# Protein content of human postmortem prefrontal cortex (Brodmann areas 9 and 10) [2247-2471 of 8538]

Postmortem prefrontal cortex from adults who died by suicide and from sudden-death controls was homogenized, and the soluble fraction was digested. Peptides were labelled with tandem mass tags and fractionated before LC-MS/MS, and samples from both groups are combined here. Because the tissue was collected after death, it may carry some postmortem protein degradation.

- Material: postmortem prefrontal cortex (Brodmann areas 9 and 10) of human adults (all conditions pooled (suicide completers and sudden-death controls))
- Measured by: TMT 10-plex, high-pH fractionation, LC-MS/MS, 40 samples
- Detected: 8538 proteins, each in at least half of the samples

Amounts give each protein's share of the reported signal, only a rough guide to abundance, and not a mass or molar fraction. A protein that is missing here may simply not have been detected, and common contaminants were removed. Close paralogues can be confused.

{"gene_name": "FUNDC2", "name": "FUN14 domain-containing protein 2", "share (ppm)": 93}
{"gene_name": "CRK", "name": "Adapter molecule crk", "share (ppm)": 93}
{"gene_name": "GPX1", "name": "Glutathione peroxidase 1", "share (ppm)": 93}
{"gene_name": "COL1A2", "name": "Collagen alpha-2(I) chain", "share (ppm)": 93}
{"gene_name": "TRMT10C", "name": "tRNA methyltransferase 10 homolog C", "share (ppm)": 93}
{"gene_name": "TPRG1L", "name": "Tumor protein p63-regulated gene 1-like protein", "share (ppm)": 93}
{"gene_name": "YES1", "name": "Tyrosine-protein kinase Yes", "share (ppm)": 93}
{"gene_name": "GATM", "name": "Glycine amidinotransferase, mitochondrial", "share (ppm)": 93}
{"gene_name": "PDE12", "name": "2',5'-phosphodiesterase 12", "share (ppm)": 93}
{"gene_name": "HDGFL2", "name": "Hepatoma-derived growth factor-related protein 2", "share (ppm)": 92}
{"gene_name": "CDK5RAP3", "name": "CDK5 regulatory subunit-associated protein 3", "share (ppm)": 92}
{"gene_name": "HYCC2", "name": "Hyccin 2", "share (ppm)": 92}
{"gene_name": "SAE1", "name": "SUMO-activating enzyme subunit 1", "share (ppm)": 92}
{"gene_name": "PICK1", "name": "PRKCA-binding protein", "share (ppm)": 92}
{"gene_name": "GNAI3", "name": "Guanine nucleotide-binding protein G(i) subunit alpha-3", "share (ppm)": 92}
{"gene_name": "RAB3B", "name": "Ras-related protein Rab-3B", "share (ppm)": 92}
{"gene_name": "PCDH7", "name": "Protocadherin-7", "share (ppm)": 92}
{"gene_name": "TECPR2", "name": "Tectonin beta-propeller repeat-containing protein 2", "share (ppm)": 92}
{"gene_name": "LNPK", "name": "Endoplasmic reticulum junction formation protein lunapark", "share (ppm)": 92}
{"gene_name": "DYNLRB1", "name": "Dynein light chain roadblock-type 1", "share (ppm)": 92}
{"gene_name": "NLGN2", "name": "Neuroligin-2", "share (ppm)": 92}
{"gene_name": "STAMBP", "name": "STAM-binding protein", "share (ppm)": 92}
{"gene_name": "RTCA", "name": "RNA 3'-terminal phosphate cyclase", "share (ppm)": 92}
{"gene_name": "GOLGA2", "name": "Golgin subfamily A member 2", "share (ppm)": 92}
{"gene_name": "MCUR1", "name": "Mitochondrial calcium uniporter regulator 1", "share (ppm)": 92}
{"gene_name": "SLC24A2", "name": "Sodium/potassium/calcium exchanger 2", "share (ppm)": 92}
{"gene_name": "SRPRA", "name": "Signal recognition particle receptor subunit alpha", "share (ppm)": 92}
{"gene_name": "TXNDC5", "name": "Thioredoxin domain-containing protein 5", "share (ppm)": 91}
{"gene_name": "CCDC22", "name": "Coiled-coil domain-containing protein 22", "share (ppm)": 91}
{"gene_name": "NUP133", "name": "Nuclear pore complex protein Nup133", "share (ppm)": 91}
{"gene_name": "OLFM2", "name": "Noelin-2", "share (ppm)": 91}
{"gene_name": "H1-2", "name": "Histone H1.2", "share (ppm)": 91}
{"gene_name": "VPS33A", "name": "Vacuolar protein sorting-associated protein 33A", "share (ppm)": 91}
{"gene_name": "TNPO1", "name": "Transportin-1", "share (ppm)": 91}
{"gene_name": "SLC25A23", "name": "Mitochondrial adenyl nucleotide antiporter SLC25A23", "share (ppm)": 91}
{"gene_name": "ACSBG1", "name": "Long-chain-fatty-acid--CoA ligase ACSBG1", "share (ppm)": 91}
{"gene_name": "SYT2", "name": "Synaptotagmin-2", "share (ppm)": 91}
{"gene_name": "RPL11", "name": "Large ribosomal subunit protein uL5", "share (ppm)": 91}
{"gene_name": "HDAC5", "name": "Histone deacetylase 5", "share (ppm)": 91}
{"gene_name": "DHRS7", "name": "Dehydrogenase/reductase SDR family member 7", "share (ppm)": 91}
{"gene_name": "ACSS3", "name": "Acyl-CoA synthetase short-chain family member 3, mitochondrial", "share (ppm)": 90}
{"gene_name": "RASA1", "name": "Ras GTPase-activating protein 1", "share (ppm)": 90}
{"gene_name": "IPO7", "name": "Importin-7", "share (ppm)": 90}
{"gene_name": "STK39", "name": "STE20/SPS1-related proline-alanine-rich protein kinase", "share (ppm)": 90}
{"gene_name": "CHID1", "name": "Chitinase domain-containing protein 1", "share (ppm)": 90}
{"gene_name": "ARF6", "name": "ADP-ribosylation factor 6", "share (ppm)": 90}
{"gene_name": "ISOC1", "name": "Isochorismatase domain-containing protein 1", "share (ppm)": 90}
{"gene_name": "ATP6AP1", "name": "V-type proton ATPase subunit S1", "share (ppm)": 90}
{"gene_name": "BTN3A3", "name": "Butyrophilin subfamily 3 member A3", "share (ppm)": 90}
{"gene_name": "PSMD4", "name": "26S proteasome non-ATPase regulatory subunit 4", "share (ppm)": 90}
{"gene_name": "SKIC8", "name": "Superkiller complex protein 8", "share (ppm)": 90}
{"gene_name": "MICU1", "name": "Calcium uptake protein 1, mitochondrial", "share (ppm)": 90}
{"gene_name": "EWSR1", "name": "RNA-binding protein EWS", "share (ppm)": 90}
{"gene_name": "NOLC1", "name": "Nucleolar and coiled-body phosphoprotein 1", "share (ppm)": 90}
{"gene_name": "SMG1", "name": "Serine/threonine-protein kinase SMG1", "share (ppm)": 90}
{"gene_name": "EML1", "name": "Echinoderm microtubule-associated protein-like 1", "share (ppm)": 89}
{"gene_name": "RBM14", "name": "RNA-binding protein 14", "share (ppm)": 89}
{"gene_name": "AIMP2", "name": "Aminoacyl tRNA synthase complex-interacting multifunctional protein 2", "share (ppm)": 89}
{"gene_name": "GGT7", "name": "Glutathione hydrolase 7", "share (ppm)": 89}
{"gene_name": "RPL14", "name": "Large ribosomal subunit protein eL14", "share (ppm)": 89}
{"gene_name": "ALDH3A2", "name": "Aldehyde dehydrogenase family 3 member A2", "share (ppm)": 89}
{"gene_name": "MCTP1", "name": "Multiple C2 and transmembrane domain-containing protein 1", "share (ppm)": 89}
{"gene_name": "DGKQ", "name": "Diacylglycerol kinase theta", "share (ppm)": 89}
{"gene_name": "TBC1D17", "name": "TBC1 domain family member 17", "share (ppm)": 89}
{"gene_name": "SEC16A", "name": "Protein transport protein Sec16A", "share (ppm)": 89}
{"gene_name": "CACNG3", "name": "Voltage-dependent calcium channel gamma-3 subunit", "share (ppm)": 89}
{"gene_name": "ELAVL1", "name": "ELAV-like protein 1", "share (ppm)": 88}
{"gene_name": "FRMD4A", "name": "FERM domain-containing protein 4A", "share (ppm)": 88}
{"gene_name": "MAP4K4", "name": "Mitogen-activated protein kinase kinase kinase kinase 4", "share (ppm)": 88}
{"gene_name": "L2HGDH", "name": "L-2-hydroxyglutarate dehydrogenase, mitochondrial", "share (ppm)": 88}
{"gene_name": "ARGLU1", "name": "Arginine and glutamate-rich protein 1", "share (ppm)": 88}
{"gene_name": "ITCH", "name": "E3 ubiquitin-protein ligase Itchy homolog", "share (ppm)": 88}
{"gene_name": "PMVK", "name": "Phosphomevalonate kinase", "share (ppm)": 88}
{"gene_name": "GSTZ1", "name": "Maleylacetoacetate isomerase", "share (ppm)": 88}
{"gene_name": "CTAGE5", "name": "cTAGE family member 5", "share (ppm)": 88}
{"gene_name": "RAB21", "name": "Ras-related protein Rab-21", "share (ppm)": 88}
{"gene_name": "TSN", "name": "Translin", "share (ppm)": 88}
{"gene_name": "OPLAH", "name": "5-oxoprolinase", "share (ppm)": 88}
{"gene_name": "ACOX1", "name": "Peroxisomal acyl-coenzyme A oxidase 1", "share (ppm)": 88}
{"gene_name": "PGP", "name": "Glycerol-3-phosphate phosphatase", "share (ppm)": 87}
{"gene_name": "GMPR2", "name": "GMP reductase", "share (ppm)": 87}
{"gene_name": "GET3", "name": "ATPase GET3", "share (ppm)": 87}
{"gene_name": "PTPN5", "name": "Tyrosine-protein phosphatase non-receptor type 5", "share (ppm)": 87}
{"gene_name": "MAPRE1", "name": "Microtubule-associated protein RP/EB family member 1", "share (ppm)": 87}
{"gene_name": "STRN3", "name": "Striatin-3", "share (ppm)": 87}
{"gene_name": "ITGA6", "name": "Integrin alpha-6", "share (ppm)": 87}
{"gene_name": "MYO9A", "name": "Unconventional myosin-IXa", "share (ppm)": 87}
{"gene_name": "MTMR12", "name": "Myotubularin-related protein 12", "share (ppm)": 87}
{"gene_name": "MRPS9", "name": "Small ribosomal subunit protein uS9m", "share (ppm)": 87}
{"gene_name": "PDE4D", "name": "3',5'-cyclic-AMP phosphodiesterase 4D", "share (ppm)": 87}
{"gene_name": "ASL", "name": "Argininosuccinate lyase", "share (ppm)": 87}
{"gene_name": "DIS3L2", "name": "DIS3-like exonuclease 2", "share (ppm)": 87}
{"gene_name": "VTI1B", "name": "Vesicle transport through interaction with t-SNAREs homolog 1B", "share (ppm)": 87}
{"gene_name": "ADCY9", "name": "Adenylate cyclase type 9", "share (ppm)": 87}
{"gene_name": "MRPL11", "name": "Large ribosomal subunit protein uL11m", "share (ppm)": 87}
{"gene_name": "MECR", "name": "Enoyl-[acyl-carrier-protein] reductase, mitochondrial", "share (ppm)": 86}
{"gene_name": "MICOS13", "name": "MICOS complex subunit MIC13", "share (ppm)": 86}
{"gene_name": "PEX14", "name": "Peroxisomal membrane protein PEX14", "share (ppm)": 86}
{"gene_name": "UNC13C", "name": "Protein unc-13 homolog C", "share (ppm)": 86}
{"gene_name": "TECR", "name": "Very-long-chain enoyl-CoA reductase", "share (ppm)": 86}
{"gene_name": "STK32C", "name": "Serine/threonine-protein kinase 32C", "share (ppm)": 86}
{"gene_name": "MTSS2", "name": "Protein MTSS 2", "share (ppm)": 86}
{"gene_name": "IGHM", "name": "Ig mu chain C region", "share (ppm)": 86}
{"gene_name": "NDUFB11", "name": "NADH dehydrogenase [ubiquinone] 1 beta subcomplex subunit 11, mitochondrial", "share (ppm)": 86}
{"gene_name": "EFR3A", "name": "Protein EFR3 homolog A", "share (ppm)": 86}
{"gene_name": "PTBP2", "name": "Polypyrimidine tract-binding protein 2", "share (ppm)": 86}
{"gene_name": "ATXN2L", "name": "Ataxin-2-like protein", "share (ppm)": 86}
{"gene_name": "SVIP", "name": "Small VCP/p97-interacting protein", "share (ppm)": 86}
{"gene_name": "RALB", "name": "Ras-related protein Ral-B", "share (ppm)": 86}
{"gene_name": "NT5E", "name": "5'-nucleotidase", "share (ppm)": 86}
{"gene_name": "DDAH2", "name": "Putative hydrolase DDAH2", "share (ppm)": 86}
{"gene_name": "EIF2A", "name": "Eukaryotic translation initiation factor 2A", "share (ppm)": 86}
{"gene_name": "CHD4", "name": "Chromodomain-helicase-DNA-binding protein 4", "share (ppm)": 86}
{"gene_name": "FAM136A", "name": "Protein FAM136A", "share (ppm)": 86}
{"gene_name": "ABHD12", "name": "Lysophosphatidylserine lipase ABHD12", "share (ppm)": 86}
{"gene_name": "AGO1", "name": "Protein argonaute-1", "share (ppm)": 86}
{"gene_name": "TIMM21", "name": "Mitochondrial import inner membrane translocase subunit Tim21", "share (ppm)": 86}
{"gene_name": "MON2", "name": "Protein MON2 homolog", "share (ppm)": 86}
{"gene_name": "AGPS", "name": "Alkyldihydroxyacetonephosphate synthase, peroxisomal", "share (ppm)": 86}
{"gene_name": "AP3B1", "name": "AP-3 complex subunit beta-1", "share (ppm)": 86}
{"gene_name": "RANBP6", "name": "Ran-binding protein 6", "share (ppm)": 86}
{"gene_name": "PICALM", "name": "Phosphatidylinositol-binding clathrin assembly protein", "share (ppm)": 86}
{"gene_name": "PLIN3", "name": "Perilipin-3", "share (ppm)": 86}
{"gene_name": "DAAM2", "name": "Disheveled-associated activator of morphogenesis 2", "share (ppm)": 86}
{"gene_name": "SESTD1", "name": "SEC14 domain and spectrin repeat-containing protein 1", "share (ppm)": 86}
{"gene_name": "HNRNPAB", "name": "Heterogeneous nuclear ribonucleoprotein A/B", "share (ppm)": 85}
{"gene_name": "CHM", "name": "Rab proteins geranylgeranyltransferase component A 1", "share (ppm)": 85}
{"gene_name": "CNTNAP5", "name": "Contactin-associated protein-like 5", "share (ppm)": 85}
{"gene_name": "DENND1A", "name": "DENN domain-containing protein 1A", "share (ppm)": 85}
{"gene_name": "SRSF7", "name": "Serine/arginine-rich splicing factor 7", "share (ppm)": 85}
{"gene_name": "PPP1R12C", "name": "Protein phosphatase 1 regulatory subunit 12C", "share (ppm)": 85}
{"gene_name": "TSNAX", "name": "Translin-associated protein X", "share (ppm)": 85}
{"gene_name": "KIFBP", "name": "KIF-binding protein", "share (ppm)": 85}
{"gene_name": "SET", "name": "Protein SET", "share (ppm)": 85}
{"gene_name": "TBCD", "name": "Tubulin-specific chaperone D", "share (ppm)": 85}
{"gene_name": "CC2D1B", "name": "Coiled-coil and C2 domain-containing protein 1B", "share (ppm)": 85}
{"gene_name": "EIF3E", "name": "Eukaryotic translation initiation factor 3 subunit E", "share (ppm)": 85}
{"gene_name": "ADCY1", "name": "Adenylate cyclase type 1", "share (ppm)": 85}
{"gene_name": "COA3", "name": "Cytochrome c oxidase assembly factor 3 homolog, mitochondrial", "share (ppm)": 85}
{"gene_name": "STRIP1", "name": "Striatin-interacting protein 1", "share (ppm)": 85}
{"gene_name": "TP53BP1", "name": "TP53-binding protein 1", "share (ppm)": 85}
{"gene_name": "ALDH18A1", "name": "Delta-1-pyrroline-5-carboxylate synthase", "share (ppm)": 85}
{"gene_name": "PLD3", "name": "5'-3' exonuclease PLD3", "share (ppm)": 85}
{"gene_name": "SMU1", "name": "WD40 repeat-containing protein SMU1", "share (ppm)": 85}
{"gene_name": "UPF2", "name": "Regulator of nonsense transcripts 2", "share (ppm)": 84}
{"gene_name": "APC2", "name": "Adenomatous polyposis coli protein 2", "share (ppm)": 84}
{"gene_name": "LIN7C", "name": "Protein lin-7 homolog C", "share (ppm)": 84}
{"gene_name": "ACTBL2", "name": "Beta-actin-like protein 2", "share (ppm)": 84}
{"gene_name": "CHN1", "name": "N-chimaerin", "share (ppm)": 84}
{"gene_name": "HNRNPH1", "name": "Heterogeneous nuclear ribonucleoprotein H", "share (ppm)": 84}
{"gene_name": "KPNA6", "name": "Importin subunit alpha-7", "share (ppm)": 84}
{"gene_name": "TSC22D1", "name": "TSC22 domain family protein 1", "share (ppm)": 84}
{"gene_name": "YARS2", "name": "Tyrosine--tRNA ligase, mitochondrial", "share (ppm)": 84}
{"gene_name": "AK2", "name": "Adenylate kinase 2, mitochondrial", "share (ppm)": 84}
{"gene_name": "COPS6", "name": "COP9 signalosome complex subunit 6", "share (ppm)": 84}
{"gene_name": "MMAA", "name": "MMAA protein", "share (ppm)": 84}
{"gene_name": "NAGK", "name": "N-acetyl-D-glucosamine kinase", "share (ppm)": 84}
{"gene_name": "TATDN1", "name": "Deoxyribonuclease TATDN1", "share (ppm)": 84}
{"gene_name": "BTN2A1", "name": "Butyrophilin subfamily 2 member A1", "share (ppm)": 84}
{"gene_name": "GABARAPL1", "name": "Gamma-aminobutyric acid receptor-associated protein-like 1", "share (ppm)": 84}
{"gene_name": "NIF3L1", "name": "NIF3-like protein 1", "share (ppm)": 84}
{"gene_name": "CYRIA", "name": "CYFIP-related Rac1 interactor A", "share (ppm)": 84}
{"gene_name": "ERLIN1", "name": "Erlin-1", "share (ppm)": 84}
{"gene_name": "STT3A", "name": "Dolichyl-diphosphooligosaccharide--protein glycosyltransferase subunit STT3A", "share (ppm)": 84}
{"gene_name": "EPDR1", "name": "Mammalian ependymin-related protein 1", "share (ppm)": 84}
{"gene_name": "MRPS31", "name": "Small ribosomal subunit protein mS31", "share (ppm)": 84}
{"gene_name": "UBQLN1", "name": "Ubiquilin-1", "share (ppm)": 84}
{"gene_name": "PHLDB1", "name": "Pleckstrin homology-like domain family B member 1", "share (ppm)": 84}
{"gene_name": "PSME1", "name": "Proteasome activator complex subunit 1", "share (ppm)": 84}
{"gene_name": "CMBL", "name": "Carboxymethylenebutenolidase homolog", "share (ppm)": 83}
{"gene_name": "ERO1A", "name": "ERO1-like protein alpha", "share (ppm)": 83}
{"gene_name": "GGA1", "name": "ADP-ribosylation factor-binding protein GGA1", "share (ppm)": 83}
{"gene_name": "MCF2L", "name": "Guanine nucleotide exchange factor DBS", "share (ppm)": 83}
{"gene_name": "RBBP7", "name": "Histone-binding protein RBBP7", "share (ppm)": 83}
{"gene_name": "EPB41", "name": "Protein 4.1", "share (ppm)": 83}
{"gene_name": "FIBP", "name": "Acidic fibroblast growth factor intracellular-binding protein", "share (ppm)": 83}
{"gene_name": "USP24", "name": "Ubiquitin carboxyl-terminal hydrolase 24", "share (ppm)": 83}
{"gene_name": "ECI2", "name": "Enoyl-CoA delta isomerase 2", "share (ppm)": 83}
{"gene_name": "RSL1D1", "name": "Ribosomal L1 domain-containing protein 1", "share (ppm)": 83}
{"gene_name": "NUBPL", "name": "Iron-sulfur cluster transfer protein NUBPL", "share (ppm)": 83}
{"gene_name": "ACP1", "name": "Low molecular weight phosphotyrosine protein phosphatase", "share (ppm)": 83}
{"gene_name": "CYP46A1", "name": "Cholesterol 24-hydroxylase", "share (ppm)": 83}
{"gene_name": "RALYL", "name": "RNA-binding Raly-like protein", "share (ppm)": 83}
{"gene_name": "NUP98", "name": "Nuclear pore complex protein Nup98-Nup96", "share (ppm)": 83}
{"gene_name": "NFU1", "name": "NFU1 iron-sulfur cluster scaffold homolog, mitochondrial", "share (ppm)": 83}
{"gene_name": "MRPL9", "name": "Large ribosomal subunit protein bL9m", "share (ppm)": 83}
{"gene_name": "ZFYVE1", "name": "Zinc finger FYVE domain-containing protein 1", "share (ppm)": 83}
{"gene_name": "JCAD", "name": "Junctional cadherin 5-associated protein", "share (ppm)": 83}
{"gene_name": "UBE4A", "name": "Ubiquitin conjugation factor E4 A", "share (ppm)": 83}
{"gene_name": "SUMO3", "name": "Small ubiquitin-related modifier 3", "share (ppm)": 82}
{"gene_name": "HEXB", "name": "Beta-hexosaminidase subunit beta", "share (ppm)": 82}
{"gene_name": "MFF", "name": "Mitochondrial fission factor", "share (ppm)": 82}
{"gene_name": "TMEM132B", "name": "Transmembrane protein 132B", "share (ppm)": 82}
{"gene_name": "GSTK1", "name": "Glutathione S-transferase kappa 1", "share (ppm)": 82}
{"gene_name": "DKC1", "name": "H/ACA ribonucleoprotein complex subunit DKC1", "share (ppm)": 82}
{"gene_name": "H2AX", "name": "Histone H2AX", "share (ppm)": 82}
{"gene_name": "UBE3C", "name": "Ubiquitin-protein ligase E3C", "share (ppm)": 82}
{"gene_name": "JAK1", "name": "Tyrosine-protein kinase JAK1", "share (ppm)": 82}
{"gene_name": "WASHC2A", "name": "WASH complex subunit 2A", "share (ppm)": 82}
{"gene_name": "PLCB4", "name": "1-phosphatidylinositol 4,5-bisphosphate phosphodiesterase beta-4", "share (ppm)": 82}
{"gene_name": "PTGR3", "name": "Prostaglandin reductase 3", "share (ppm)": 82}
{"gene_name": "GRSF1", "name": "G-rich sequence factor 1", "share (ppm)": 82}
{"gene_name": "TTYH1", "name": "Protein tweety homolog 1", "share (ppm)": 82}
{"gene_name": "NAA35", "name": "N-alpha-acetyltransferase 35, NatC auxiliary subunit", "share (ppm)": 82}
{"gene_name": "SH3GLB1", "name": "Endophilin-B1", "share (ppm)": 82}
{"gene_name": "ERLEC1", "name": "Endoplasmic reticulum lectin 1", "share (ppm)": 82}
{"gene_name": "SLC4A8", "name": "Electroneutral sodium bicarbonate exchanger 1", "share (ppm)": 82}
{"gene_name": "ZNF638", "name": "Zinc finger protein 638", "share (ppm)": 82}
{"gene_name": "STRBP", "name": "Spermatid perinuclear RNA-binding protein", "share (ppm)": 82}
{"gene_name": "BPNT1", "name": "3'(2'),5'-bisphosphate nucleotidase 1", "share (ppm)": 82}
{"gene_name": "RPL35A", "name": "Large ribosomal subunit protein eL33", "share (ppm)": 82}
{"gene_name": "SPCS2", "name": "Signal peptidase complex subunit 2", "share (ppm)": 82}
{"gene_name": "CNNM2", "name": "Metal transporter CNNM2", "share (ppm)": 82}
{"gene_name": "LNPEP", "name": "Leucyl-cystinyl aminopeptidase", "share (ppm)": 82}
{"gene_name": "COA6", "name": "Cytochrome c oxidase assembly factor 6 homolog", "share (ppm)": 82}
{"gene_name": "UCHL5", "name": "Ubiquitin carboxyl-terminal hydrolase isozyme L5", "share (ppm)": 82}
{"gene_name": "SPIRE1", "name": "Protein spire homolog 1", "share (ppm)": 82}
{"gene_name": "CARNS1", "name": "Carnosine synthase 1", "share (ppm)": 82}
{"gene_name": "CHMP6", "name": "Charged multivesicular body protein 6", "share (ppm)": 81}
{"gene_name": "CNNM1", "name": "Metal transporter CNNM1", "share (ppm)": 81}
{"gene_name": "CPNE1", "name": "Copine-1", "share (ppm)": 81}
{"gene_name": "NAE1", "name": "NEDD8-activating enzyme E1 regulatory subunit", "share (ppm)": 81}
{"gene_name": "SERPINB9", "name": "Serpin B9", "share (ppm)": 81}
{"gene_name": "RGS7BP", "name": "Regulator of G-protein signaling 7-binding protein", "share (ppm)": 81}
{"gene_name": "CD59", "name": "CD59 glycoprotein", "share (ppm)": 81}